Title: I79_023163 (Large ribosomal subunit protein eL34) in Cricetulus griseus

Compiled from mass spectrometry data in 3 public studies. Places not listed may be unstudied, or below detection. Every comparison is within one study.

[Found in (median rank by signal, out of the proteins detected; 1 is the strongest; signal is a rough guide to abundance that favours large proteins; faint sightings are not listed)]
- CHO-K1GS cells | no. 280 of 4700 (1 study)
- CHO-K1 cells | no. 630 of 5000 (2 studies, 360 to 900)

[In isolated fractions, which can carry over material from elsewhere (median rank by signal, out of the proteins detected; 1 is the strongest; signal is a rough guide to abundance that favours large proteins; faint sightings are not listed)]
- CHO cells, subcellular fractions pooled | no. 300 of 4600 (1 study)

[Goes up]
- ArtB subunit (7.25 µg/ml, 4 h) vs buffer, in Chinese hamster ovary CHO-K1 cells: 2.1x (n=4)